Vitis vinifera GSVIVT00023967001 – Peroxidase 4 [A7NY33]

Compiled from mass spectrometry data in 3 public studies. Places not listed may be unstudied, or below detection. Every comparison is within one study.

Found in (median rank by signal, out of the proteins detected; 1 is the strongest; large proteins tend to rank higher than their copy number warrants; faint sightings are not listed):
- berry skin (Vitis vinifera with Vitis labrusca) — no. 28 of 820 (1 study)
- berry skin (Vitis vinifera with Vitis berlandieri with Vitis riparia) — no. 63 of 1000 (1 study)
- leaf petiole — no. 130 of 3900 (1 study)
- berry skin — no. 74 of 1000 (1 study)
- leaf petiole (Vitis vinifera with Grapevine red blotch virus) — no. 230 of 4000 (1 study)

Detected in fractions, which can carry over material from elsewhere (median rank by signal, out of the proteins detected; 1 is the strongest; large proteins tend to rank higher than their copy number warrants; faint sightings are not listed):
- leaf, apoplastic fluid — no. 48 of 280 (1 study)